# Xenopus laevis h2a.zl1 – Histone H2A.Z-like

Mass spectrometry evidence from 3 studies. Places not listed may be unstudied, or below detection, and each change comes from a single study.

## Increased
- dexamethasone (48 h) vs not induced — Xenopus laevis A6-MCI kidney epithelial cells (inducible Multicilin) — 2.2× (n=3)
- dexamethasone (72 h) vs not induced — Xenopus laevis A6-MCI kidney epithelial cells (inducible Multicilin) — 2.2× (n=3)

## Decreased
- UV-C (2000 J/m2) treated vs untreated sperm chromatin, both in mock-depleted extract — chromatin-bound proteins from sperm chromatin incubated in Xenopus laevis egg extract — 1.8× (n=4)

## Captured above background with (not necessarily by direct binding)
- DNA beads vs control — DNA-bead pull-downs from Xenopus laevis egg extract — 46× (n=4)